serine/threonine-protein kinase PAK 2 (XP_020925797.1), Sus scrofa

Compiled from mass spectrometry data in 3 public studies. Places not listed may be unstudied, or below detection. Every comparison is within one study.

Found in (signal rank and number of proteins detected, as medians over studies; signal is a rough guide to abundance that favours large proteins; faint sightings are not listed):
* muscle satellite cells | rank 1100 of 2700 (1 study)
* heart | rank 1100 of 1700 (1 study)
* skeletal muscle | rank 1200 of 2100 (1 study)